Title: Membrane-associated progesterone receptor component 2 (Pgrmc2) in Rattus norvegicus

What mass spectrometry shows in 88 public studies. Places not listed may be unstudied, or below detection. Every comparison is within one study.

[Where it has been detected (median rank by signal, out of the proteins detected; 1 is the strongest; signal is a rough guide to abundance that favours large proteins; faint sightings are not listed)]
- heart ventricle: rank 310 of 2100 (1 study)
- NR8383 cells: rank 460 of 3700 (2 studies, 340 to 580)
- bone marrow mesenchymal stromal cells: rank 670 of 7300 (1 study)
- spermatids: rank 540 of 4200 (1 study)
- blood: rank 310 of 1400 (1 study)
- spermatocytes: rank 570 of 4300 (1 study)
- atrial cardiomyocytes: rank 600 of 4400 (1 study)
- cerebral cortex: rank 630 of 3900 (1 study)
- Sertoli cells: rank 690 of 4400 (1 study)
- submandibular gland: rank 710 of 4700 (1 study)
- glomerulus: rank 830 of 6200 (1 study)
- lung: rank 970 of 5100 (3 studies, 710 to 1300)
- nucleus accumbens: rank 1200 of 5900 (2 studies, 650 to 1700)
- kidney tubules: rank 1200 of 5900 (1 study)
- skeletal muscle: rank 830 of 2600 (2 studies, 480 to 1200)
- astrocytes: rank 990 of 3700 (1 study)
- cardiomyocytes: rank 970 of 3500 (4 studies, 610 to 1600)
- oligodendrocyte precursor cells: rank 1000 of 3400 (1 study)
- INS-1E cells: rank 1400 of 6300 (2 studies, 1300 to 1400)
- kidney: rank 1200 of 5100 (5 studies, 1000 to 1700)
- NR8383 macrophages: rank 650 of 1300 (1 study)
- right atrium: rank 1400 of 5700 (1 study)
- left atrium: rank 1400 of 5600 (1 study)
- testis: rank 1000 of 3000 (4 studies, 610 to 1600)
- heart: rank 1200 of 4100 (10 studies, middle half 910 to 1400)
- spinal cord: rank 1400 of 5500 (4 studies, 820 to 2800)
- liver: rank 1100 of 3300 (13 studies, middle half 840 to 1600)
- cerebellar white matter: rank 1300 of 4900 (1 study)
- cardiac fibroblasts: rank 1000 of 2800 (1 study)
- C6 cells: rank 730 of 1300 (1 study)
- spleen: rank 1100 of 2600 (1 study)
- INS-1 832/13 cells: rank 1200 of 3200 (1 study)
- biotube graft: rank 850 of 1600 (1 study)
- cortical neurons: rank 1200 of 3300 (2 studies, 1100 to 1300)
- PC12 cells: rank 1300 of 3600 (1 study)
- left ventricle: rank 1700 of 5400 (1 study)
- cultured neuronal cells: rank 1800 of 6300 (1 study)
- cardiomyocyte-neuron co-culture: rank 1200 of 2500 (1 study)
- lateral septum: rank 1500 of 3800 (1 study)
- cerebellum molecular layer: rank 1700 of 5100 (1 study)
- right ventricle: rank 1800 of 5300 (1 study)
- heart left ventricle: rank 1500 of 3300 (4 studies, 1100 to 1700)
- hippocampus: rank 1900 of 4600 (8 studies, middle half 1600 to 2100)
- RCS cells: rank 1600 of 3400 (1 study)
- thymus: rank 1800 of 3800 (1 study)
- medial amygdala: rank 2000 of 4500 (1 study)
- trigeminal ganglion: rank 2100 of 4800 (1 study)
- primitive heart tube: rank 2600 of 7100 (1 study)
- brain: rank 1800 of 3300 (5 studies, 1400 to 2300)
- frontal cortex: rank 2400 of 5800 (2 studies, 1700 to 3000)
- primary hepatocytes: rank 1500 of 2200 (1 study)
- INS-1 cells: rank 2400 of 5000 (1 study)
- heart primordium: rank 2900 of 7200 (1 study)
- neocortex: rank 2200 of 3300 (1 study)
- neurointermediate lobe of pituitary: rank 3500 of 7400 (2 studies, 2200 to 4700)

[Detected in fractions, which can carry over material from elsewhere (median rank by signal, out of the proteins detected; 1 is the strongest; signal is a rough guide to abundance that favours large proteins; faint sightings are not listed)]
- liver, microsomes: rank 390 of 5400 (1 study)
- L6 myoblasts, membranes: rank 520 of 6200 (1 study)
- brain, synaptic vesicles: rank 340 of 2300 (2 studies, 290 to 390)
- INS-1E cells, membranes: rank 840 of 9300 (1 study)
- frontal cortex, synaptosomes: rank 1500 of 6700 (1 study)
- INS-1E cells, nucleus: rank 2600 of 9300 (1 study)

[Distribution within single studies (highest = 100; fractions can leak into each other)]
- liver 100, testis 83, spleen 66, lung 52, down to kidney 35
- skeletal muscle 100, testis 77, kidney 46, lung 42
- fractions of INS-1E cells: membranes 100, whole 55, nucleus 23

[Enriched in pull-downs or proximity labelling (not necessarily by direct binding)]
- UV crosslinking vs no UV, after pacSph labelling [streptavidin pull-downs of pacSph-labelled sphingolipid-protein complexes from Sgpl1-knockout rat Ins1E cells]: 6.2× (n=4, technical repeats)

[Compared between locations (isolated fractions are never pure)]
- nucleus vs total lysate [Rattus norvegicus INS-1E cells]: 2.6× lower (n=3)
- kidney vs liver [Rattus norvegicus]: 1.9× lower (n=3)
- liver vs brain [Rattus norvegicus]: 2× higher (n=8, technical repeats)
- skeletal muscle vs liver, both fresh frozen [Rattus norvegicus]: 2.8× lower (n=4)
- right atrium vs right ventricle [heart tissue of rats]: 1.6× higher (n=3)
- leg muscle vs kidney [Rattus norvegicus]: 2.3× higher (n=4)
- testis vs liver, both fresh frozen [Rattus norvegicus]: 1.7× lower (n=4)
- testis vs kidney [Rattus norvegicus]: 1.7× higher (n=4)

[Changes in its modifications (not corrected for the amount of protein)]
- S202 phosphorylation (Q5XIU9): hyperosmotic stress vs untreated [differentiated rat L6 myotubes]: 2.6× lower (n=3)
- T205 phosphorylation (Q5XIU9): hyperosmotic stress vs untreated [differentiated rat L6 myotubes]: 1.6× lower (n=3)